**Angiopoietin-related protein 7 (ANGPTL7) in Bos taurus**

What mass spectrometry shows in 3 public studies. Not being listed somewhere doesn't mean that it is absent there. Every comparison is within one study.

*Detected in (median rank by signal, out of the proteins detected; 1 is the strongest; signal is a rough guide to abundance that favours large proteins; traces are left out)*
- vitreous humor  #650 of 1200 (1 study)

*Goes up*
- culture medium of knee articular cartilage explants from 1-2-week-old calves | dexamethasone vs untreated | quantified only in Dex (n=3)
- culture medium of knee articular cartilage explants from 1-2-week-old calves | dexamethasone vs none, both with cytokines | quantified only in cytokines + Dex (n=3)
- small extracellular vesicles isolated by ultracentrifugation from foetal bovine serum | heat inactivation after EV depletion vs no heat inactivation | 1.8-fold (n=3)